Title: Caenorhabditis elegans fbxa-65 (F-box A protein)

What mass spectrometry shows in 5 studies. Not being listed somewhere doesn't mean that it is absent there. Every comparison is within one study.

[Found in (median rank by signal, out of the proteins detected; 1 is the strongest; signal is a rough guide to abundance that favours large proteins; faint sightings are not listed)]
whole organism | rank 1700 of 5100 (3 studies, 1300 to 2900)
dauer larva | rank 1900 of 3100 (1 study)
larva | rank 2200 of 3300 (1 study)
whole animal | rank 3200 of 6000 (1 study)